# nusG, Transcription termination/antitermination protein NusG in Rhizobium favelukesii

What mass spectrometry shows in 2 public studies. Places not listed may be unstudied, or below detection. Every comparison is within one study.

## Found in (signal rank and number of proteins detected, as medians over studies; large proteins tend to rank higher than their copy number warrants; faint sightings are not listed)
cultured cells	no. 230 of 3300 (1 study)

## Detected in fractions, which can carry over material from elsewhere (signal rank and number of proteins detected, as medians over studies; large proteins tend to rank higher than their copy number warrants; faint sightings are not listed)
cultured cells, membranes	no. 150 of 2800 (1 study)
cultured cells, cytosol	no. 240 of 1800 (1 study)